# Igtp – Immunity-related GTPase family M protein 3 in Mus musculus [Q9DCE9]

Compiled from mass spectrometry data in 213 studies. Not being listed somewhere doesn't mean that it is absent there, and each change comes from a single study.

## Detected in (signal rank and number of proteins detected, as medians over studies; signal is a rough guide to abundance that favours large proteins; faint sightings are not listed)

* cecal submucosal edema [rank 140 of 2100 (1 study)]
* spinal cord macrophages [rank 600 of 8400 (1 study)]
* Th17 cells [rank 510 of 6000 (1 study)]
* T-cell blasts [rank 530 of 4100 (1 study)]
* CD4+ T cells [rank 730 of 6300 (8 studies, middle half 550 to 970)]
* lymph node T cells [rank 770 of 7000 (1 study)]
* forearm bone [rank 800 of 6400 (1 study)]
* CD8+ T cells [rank 830 of 6600 (8 studies, middle half 440 to 960)]
* femur [rank 860 of 6200 (1 study)]
* T cells [rank 950 of 6100 (3 studies, 400 to 1100)]
* pelvis [rank 1000 of 6100 (1 study)]
* splenic red pulp macrophages [rank 1100 of 6400 (1 study)]
* kidney abscess (Mus musculus with Staphylococcus aureus) [rank 680 of 2100 (1 study)]
* calvaria [rank 1000 of 4600 (1 study)]
* induced regulatory T cells [rank 990 of 3800 (1 study)]
* colon [rank 1400 of 7500 (3 studies, 690 to 1700)]
* bone marrow [rank 1400 of 7600 (2 studies, 430 to 2500)]
* naive CD4+ T cells [rank 970 of 3100 (1 study)]
* liver sinusoidal endothelial cells [rank 1500 of 6500 (1 study)]
* small cell lung cancer cells [rank 1400 of 5700 (1 study)]
* bone marrow-derived macrophages [rank 1300 of 4800 (6 studies, 690 to 2400)]
* Th2 cells [rank 1600 of 7200 (2 studies, 1200 to 2000)]
* ML-1 cells [rank 1600 of 7000 (1 study)]
* abscess interface (Mus musculus with Staphylococcus aureus) [rank 920 of 2200 (1 study)]
* small intestine epithelium [rank 1400 of 4900 (1 study)]
* dorsal root ganglion macrophages [rank 870 of 1900 (1 study)]
* intestinal epithelial cells [rank 1800 of 7300 (1 study)]
* lung neutrophils [rank 1300 of 4200 (1 study)]
* hepatocytes [rank 1800 of 6600 (3 studies, 520 to 1900)]
* spleen T cells [rank 1300 of 3300 (1 study)]
* spleen [rank 1900 of 7000 (6 studies, 1300 to 4100)]
* peritoneal macrophages [rank 1900 of 6800 (1 study)]
* skin fibroblasts [rank 1700 of 5400 (1 study)]
* liver [rank 1800 of 5400 (44 studies, middle half 1300 to 2200)]
* intestinal crypts [rank 1500 of 3800 (2 studies, 1400 to 1600)]
* ileum [rank 2000 of 6100 (1 study)]
* adipose tissue [rank 2100 of 6500 (1 study)]
* peritoneal exudate cells [rank 1800 of 4700 (1 study)]
* small intestine [rank 2100 of 6000 (2 studies, 730 to 3500)]
* preosteoclasts [rank 2000 of 5600 (1 study)]
* forebrain [rank 2500 of 7600 (1 study)]
* B cells [rank 2300 of 6500 (3 studies, 860 to 3600)]
* thymus [rank 2600 of 8000 (1 study)]
* liver-recruited macrophages [rank 2000 of 4600 (1 study)]
* immortalized macrophages [rank 1300 of 1900 (1 study)]
* kidney glomerulus [rank 2700 of 8800 (1 study)]
* heart left ventricle [rank 2100 of 5100 (2 studies, 2000 to 2200)]
* microglia [rank 2600 of 7400 (3 studies, 1500 to 3800)]
* peritoneal mast cells [rank 2100 of 4700 (1 study)]
* brain endothelial cells [rank 2100 of 4300 (5 studies, 180 to 3100)]
* liver endothelial cells [rank 2000 of 4100 (1 study)]
* cerebral microvessels [rank 1600 of 2300 (1 study)]
* blood basophils [rank 2000 of 3700 (1 study)]
* lung [rank 2600 of 6300 (13 studies, middle half 2200 to 3100)]
* RAW264.7 cells [rank 1800 of 2800 (1 study)]
* intestine [rank 2700 of 6200 (2 studies, 1900 to 3600)]
* subcutaneous white adipose tissue [rank 3000 of 7100 (2 studies, 2600 to 3400)]
* cortex [rank 3000 of 6700 (1 study)]
* pancreas [rank 3300 of 7900 (1 study)]
* glomerular endothelial cells [rank 2300 of 4000 (1 study)]
* thoracic aorta [rank 3300 of 7900 (1 study)]
* mesangial cells [rank 2200 of 3500 (1 study)]
* glomeruli [rank 3700 of 9700 (1 study)]
* cortical astrocytes [rank 3100 of 6500 (1 study)]
* subcutaneous adipose tissue [rank 3600 of 8700 (1 study)]
* gastrocnemius muscle [rank 2600 of 4700 (2 studies, 2500 to 2800)]
* MIN6 cells [rank 3600 of 8300 (1 study)]
* nucleus pulposus [rank 2600 of 4300 (1 study)]
* heart [rank 2700 of 4600 (10 studies, middle half 2100 to 2900)]
* right atrium [rank 3000 of 5500 (2 studies, 2600 to 3300)]
* cardiomyocytes [rank 3100 of 5800 (2 studies, 2200 to 3900)]
* bone marrow inflammatory monocytes [rank 3300 of 6700 (1 study)]
* circle of Willis [rank 2600 of 4000 (1 study)]
* left ventricle [rank 2900 of 4900 (3 studies, 970 to 3900)]
* visceral adipose tissue [rank 3900 of 8700 (1 study)]
* preMegE bone marrow progenitors [rank 2700 of 4200 (1 study)]
* podocytes [rank 3100 of 5500 (2 studies, 2200 to 3900)]
* gonadal white adipocytes [rank 3600 of 7600 (1 study)]
* right ventricle [rank 2900 of 4600 (3 studies, 1100 to 3100)]
* left atrium [rank 3100 of 5300 (2 studies, 3000 to 3200)]
* AML cells [rank 3300 of 5600 (1 study)]
* mast cells [rank 3600 of 6600 (1 study)]
* blood myeloid cells [rank 3500 of 6000 (1 study)]
* skeletal muscle [rank 3100 of 4600 (1 study)]
* stomach [rank 3900 of 7400 (2 studies, 3300 to 4500)]
* brown adipose tissue [rank 3400 of 5600 (4 studies, 520 to 4400)]
* N9 microglia [rank 3600 of 6300 (1 study)]
* aorta [rank 3100 of 4800 (1 study)]
* kidney [rank 4000 of 7300 (4 studies, 2500 to 4500)]
* gonadal adipose tissue [rank 3800 of 6400 (1 study)]
* large intestine [rank 4100 of 7300 (1 study)]
* kidney tubules [rank 3900 of 6600 (1 study)]
* fibroblasts [rank 3900 of 6400 (2 studies, 2900 to 4900)]
* distal colon [rank 3800 of 6000 (1 study)]
* cortical neurons [rank 3700 of 5400 (1 study)]
* proximal colon [rank 3900 of 5900 (1 study)]
* prefrontal cortex [rank 4100 of 6200 (1 study)]
* ovary [rank 5100 of 7900 (1 study)]
* brain [rank 5300 of 7600 (3 studies, 1600 to 5600)]

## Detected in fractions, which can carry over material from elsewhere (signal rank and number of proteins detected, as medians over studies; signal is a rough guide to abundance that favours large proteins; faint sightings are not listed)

* hepatic stellate cells, cytosol [rank 240 of 3100 (1 study)]
* primary hepatocytes, insoluble fraction [rank 300 of 2200 (1 study)]
* mesothelial cells, cytosol [rank 350 of 2600 (1 study)]
* induced regulatory T cells, cell surface [rank 400 of 2400 (1 study)]
* spleen, integral membranes [rank 480 of 2200 (1 study)]
* T-cell blasts, T-cell immunological synaptosomes [rank 590 of 3300 (1 study)]
* intestine, integral membranes [rank 500 of 1900 (1 study)]
* T-cell blasts, exosomes [rank 670 of 3100 (1 study)]
* lung, integral membranes [rank 570 of 2200 (1 study)]
* brain microvessels, microvascular fragments [rank 1500 of 9100 (1 study)]
* bone marrow, membranes [rank 1500 of 8500 (1 study)]
* liver, cytoplasm [rank 1300 of 6600 (1 study)]
* liver, nuclear extract [rank 1600 of 6500 (1 study)]
* lung, nuclear extract [rank 2100 of 7400 (1 study)]

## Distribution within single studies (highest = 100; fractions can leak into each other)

* liver 100, kidney 50, brain 23
* small intestine 100, spleen 37, bone marrow 30, liver 21, down to stomach 14

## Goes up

* Myc knockout vs control — splenic follicular B cells from mice, sorted and activated in culture with anti-IgM and IL-4 for 24 h — 1.7x (n=3)
* obese vs lean mice, ultracentrifugation-isolated AdEVs — adipocyte-derived extracellular vesicles from epididymal white adipose tissue of male C57BL/6J mice, isolated by ultracentrifugation — 4.7x (n=4)
* LPS and IL-4 (24 h) vs naive — CD19+ B cells sorted from lymph nodes of adult C57BL/6 mice — 2.1x (n=3)
* TLR9 ligand added vs none, in wild-type B cells stimulated with anti-IgM and anti-CD40 — splenic CD23+ B cells from mice, purified and stimulated in vitro — 1.6x (n=4)
* TLR9 ligand added vs none, in Rock1 knockout B cells stimulated with anti-IgM and anti-CD40 — splenic CD23+ B cells from mice, purified and stimulated in vitro — 1.7x (n=4)
* anti-CD40 + IL-4 (40 h) vs naive — B cells purified from lymph nodes of adult C57BL/6 mice — 3.5x (n=3)
* anti-IgM + anti-CD40 (40 h) vs naive — B cells purified from lymph nodes of adult C57BL/6 mice — 2.7x (n=3)
* anti-IgM + anti-CD40 + IL-4 (40 h) vs naive — B cells purified from lymph nodes of adult C57BL/6 mice — 2.1x (n=3)
* anti-IgM + IL-4 (40 h) vs naive — B cells purified from lymph nodes of adult C57BL/6 mice — 2x (n=3)
* Compound 27 Elovl1 inhibitor (5 days) vs vehicle — cytoplasmic fraction of bone marrow cells from INR leukemic mice co-cultured with bone marrow endothelial cells — 1.8x (n=3)
* Compound 27 Elovl1 inhibitor (7 days) vs vehicle — membrane fraction of bone marrow cells from INR leukemic mice co-cultured with bone marrow endothelial cells — 1.6x (n=3)
* LPS (24 h) vs untreated, wild type — bone marrow-derived macrophages from mice — 4.4x (n=3)
* LPS (48 h) vs untreated, wild type — bone marrow-derived macrophages from mice — 4.3x (n=3)
* LPS (10 ng/ml, 24 h) vs untreated — bone marrow-derived macrophages differentiated in vitro with M-CSF from C57BL/6J mice — 2.9x (n=4)
* chronic inflammation vs control, in CD11b-low precursors — Ly6C-high CD11b-low monocytes (homeostatic osteoclast precursors) sorted from bone marrow of mice — 1.7x (n=4)
* CpG ODN 1668 vs vehicle control — CD8+ T cells from mouse spleen expanded ex vivo — 1.6x (n=5)
* CD3/CD28 stimulation for 48 h vs not stimulated, Foxk1 knockout — CD8+ T cells from wild-type mice — 3.1x (n=4)
* DSS-induced colitis vs healthy control — colon of adult C57BL/6 mice — 2.5x (n=2)
* DSS colitis vs untreated — FFPE colon tissue of mice — 4.9x (n=3)
* treated vs untreated — distal colon of mice — 4.1x (n=8)
* CYLD-deficient vs wild-type, day 4 of reprogramming — mouse embryonic fibroblasts and early iPSC colonies during reprogramming with Yamanaka factors — quantified only in KO day 4 (n=3)
* 48 h vs 0 h — mouse embryonic stem cell-derived gastruloids — quantified only in 48 h (n=3)
* 96 h vs 0 h — mouse embryonic stem cell-derived gastruloids — quantified only in 96 h (n=3)
* Sindbis-eGFP vector (72 h) vs PBS injection — organotypic hippocampal slice cultures from C57BL/6 mouse pups — quantified only in Sindbis 72 h (n=6)
* hypoxia (10% O2) 48 h vs normoxia — mouse HL-1 cardiomyocyte cells — 2.1x (n=3)
* LPS (24 h) vs untreated, in wild type cells — immortalized adult-derived mouse microglial (IMG) cells — 6.1x (n=3)
* LPS (24 h) vs untreated, in Kdm5b knockout cells — immortalized adult-derived mouse microglial (IMG) cells — 4x (n=3)
* Pam3CSK4 (100 ng/mL, 6 h) vs untreated — immortalized bone-marrow-derived macrophages from mice — 7.4x (n=3)
* transfected Kdo2-lipid A (1 ng/mL, 24 h) vs untreated — immortalized bone-marrow-derived macrophages from mice — 7.4x (n=3)
* Pam3CSK4 priming then transfected Kdo2-lipid A vs untreated — immortalized bone-marrow-derived macrophages from mice — 14x (n=3)
* Pam3CSK4 priming then transfected lipid IVa vs untreated — immortalized bone-marrow-derived macrophages from mice — 7.6x (n=3)
* wild-type Citrobacter rodentium infection vs uninfected — intestinal epithelial cells isolated from the colon of mice — 5.8x (n=2)
* infection with Citrobacter rodentium lacking Map and EspF vs uninfected — intestinal epithelial cells isolated from the colon of mice — 3.7x (n=2)
* 4 weeks vs 1 week of age — kidney of C57BL/6J mice — 2.4x (n=10)
* liver-specific Uox knockout vs control — kidney of mice with hepatocyte-specific Uox deletion and control mice — 1.5x (n=6)
* Slc6a6 (TauT) knockout vs wild type — Lin-negative leukemia stem cells sorted from spleens of leukemic mice — 2.6x (n=5)
* high-fat diet with ethanol in drinking water vs untreated — peptidisc membrane protein library from liver of mice — 4x (n=3)
* old (19-21 months) vs young adult (3-4 months) — liver of mice — 2.5x (n=5)
* arachidonic acid-rich ARASCO oil diet vs standard HFFC diet, in Faah S268D knock-in mice — liver of adult mice fed a high-fat, high-fructose, high-cholesterol (HFFC) diet — 1.8x (n=7)
* ACE2 knockout vs wild type — liver of adult mice — 1.6x (n=4)
* LPS (100 ng/ml, 24 h) vs untrained — macrophages differentiated in culture from mouse Hoxb8 progenitors with M-CSF — 8.2x (n=4)
* poly(I:C) (10 µg/ml, 24 h) vs untrained — macrophages differentiated in culture from mouse Hoxb8 progenitors with M-CSF — 13x (n=4)
* tirapazamine-resistant subline (kept in 5 µM tirapazamine) vs parental line — mouse MH22a hepatoma cells — 3.3x (n=3)
* beta-cell Vps41 knockout vs floxed control — pancreatic islets of female mice — 1.7x (n=3)
* treated vs untreated — proximal colon of mice — 5.5x (n=8)
* LPS vs untreated, in ROSA control knockout cells — RAW264.7-Dox-Cas9 mouse macrophage cells with Cas9 induced by doxycycline — 7.4x (n=3)
* imiquimod with vehicle gel vs vehicle gel only — back skin of adult mice — 1.9x (n=6)
* 4 weeks vs 1 week of age — spleen of C57BL/6J mice — 3.1x (n=10)

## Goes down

* activated vs naive — primary B cells from mouse lymph nodes — 1.9x (n=3)
* LPS plus dexamethasone vs LPS alone (24 h) — bone marrow-derived macrophages differentiated in vitro with M-CSF from C57BL/6J mice — 1.7x (n=4)
* CCDC134 knockout vs control sgRen — Hoxb8-immortalized myeloid progenitors from C57BL/6 mice differentiated into macrophages in culture — 2.1x (n=4)
* GLP-1RA/tesaglitazar conjugate vs vehicle — hypothalamus of male diet-induced obese C57BL/6J mice — 1.7x (n=5)
* Kdm5b knockout pool vs wild type, both with LPS for 24 h — immortalized adult-derived mouse microglial (IMG) cells — 2.3x (n=3)
* hepatocyte Tsc1 knockout with RagA GTP vs wild type — livers of adult female mice after 24 h fasting — 1.4x (n=4)
* treadmill exercise training vs sedentary, both on a high-fat diet — liver of mice — 1.6x (n=8)
* 32 °C vs 37 °C, both in 350 mOsm/l medium — quiescent primary lung fibroblasts from mice, grown to confluence in culture — 1.3x (n=2)
* low arginine vs normal arginine medium, both with DMSO — mouse MBEC4 brain microvascular endothelial cells — quantified only in DMSO control (n=3)
* Psmb7 knockout vs ROSA control knockout, both stimulated with LPS — RAW264.7-Dox-Cas9 mouse macrophage cells with Cas9 induced by doxycycline — 1.6x (n=3)

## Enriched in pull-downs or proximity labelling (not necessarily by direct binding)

* CD5-OST pull-down vs wild-type control pull-down, not stimulated — Strep-Tactin pull-downs from short-term expanded primary CD4+ T cells of mice — 3.6x (n=3)
* CD5-OST pull-down vs wild-type control pull-down, anti-CD3 and anti-CD4 stimulation for 30 s — Strep-Tactin pull-downs from short-term expanded primary CD4+ T cells of mice — 2.3x (n=3)
* CD5-OST pull-down vs wild-type control pull-down, anti-CD3 and anti-CD4 stimulation for 120 s — Strep-Tactin pull-downs from short-term expanded primary CD4+ T cells of mice — 2.6x (n=3)
* CD2-OST pull-down vs untagged wild-type control, non-stimulated — Strep-Tactin pull-downs from primary CD4+ T cells of mice — 2.6x (n=3)
* Homer1 turboID vs cytosolic turboID — streptavidin pull-downs of biotinylated proteins from mouse cortical neurons — 2.3x (n=2)
* PSD95 intrabody-TurboID vs control TurboID, wild-type mice, 6 months — biotinylated proteins captured from hippocampal CA1 pyramidal neurons of mice — 2.9x (n=4)
* PSD95-TurboID in stratum oriens vs control TurboID — biotinylated proteins captured from hippocampal CA1 of mice — quantified only in Stratum oriens (n=4)

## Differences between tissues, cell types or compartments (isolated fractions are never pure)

* isolated brain endothelial cells vs full brain tissue — Mus musculus — quantified only in Brain endothelial cells (n=4)
* kidney vs brain — Mus musculus — 2.2x higher (n=2)
* kidney vs liver, ZT4 — Mus musculus nuclear extract — 7.6x lower (n=3)
* kidney vs liver, ZT7 — Mus musculus nuclear extract — 6.1x lower (n=3)
* abscess vs cortex, 4 days post infection — Mus musculus — 7x higher (n=3)
* lobule layer 8 vs lobule layer 1 — hepatocytes sorted by CD73 and E-cadherin from mouse liver — 1.7x lower (n=5)
* liver vs brain — Mus musculus — 4.3x higher (n=2)
* preCFU-E vs preMegE, both wild type — Mus musculus — 1.6x lower (n=3)
* TIS vs parental cell lysate — Mus musculus T-cell blasts — 2.6x lower (n=3)
* exosomes vs parental cell lysate — Mus musculus T-cell blasts — 2.7x lower (n=3)

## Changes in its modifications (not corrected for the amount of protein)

* S304 phosphorylation (Q9DCE9): HBSS starvation (1 h) vs fed DMEM, in ULK1-re-expressing cells — ULK1/ULK2 double knockout mouse embryonic fibroblasts — 3.3x lower (n=5)